# GRIP and coiled-coil domain-containing protein C27D7.02c (SPAC27D7.02c), Schizosaccharomyces pombe

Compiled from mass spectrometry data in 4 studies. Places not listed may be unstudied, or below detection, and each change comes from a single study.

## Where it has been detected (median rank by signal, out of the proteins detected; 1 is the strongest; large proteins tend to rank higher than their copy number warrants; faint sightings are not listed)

  cultured cells: rank 1400 of 2400 (3 studies, 790 to 1500)

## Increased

  phosphate-free medium for 8 h vs before starvation — Schizosaccharomyces pombe whole-cell lysates — 1.4×
  phosphate-free medium for 12 h vs before starvation — Schizosaccharomyces pombe whole-cell lysates — 1.6×
  phosphate-free medium for 24 h vs before starvation — Schizosaccharomyces pombe whole-cell lysates — 1.9×